# Caenorhabditis elegans CELE_F15B9.8 (Beta/gamma crystallin 'Greek key' domain-containing protein)

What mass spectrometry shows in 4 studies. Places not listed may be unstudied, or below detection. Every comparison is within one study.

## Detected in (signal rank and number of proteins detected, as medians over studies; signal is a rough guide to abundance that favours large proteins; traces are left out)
embryo [#720 of 1900 (1 study)]
larva [#2200 of 3300 (1 study)]
whole animal [#2800 of 4300 (1 study)]

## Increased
L3 larvae (exiting dauer) vs dauer larvae — whole daf-2(e1370) mutant Caenorhabditis elegans larvae — quantified only in L3 larva (n=3)
ufd-3 mutant vs wild type — whole Caenorhabditis elegans worms — 3.1-fold (n=3)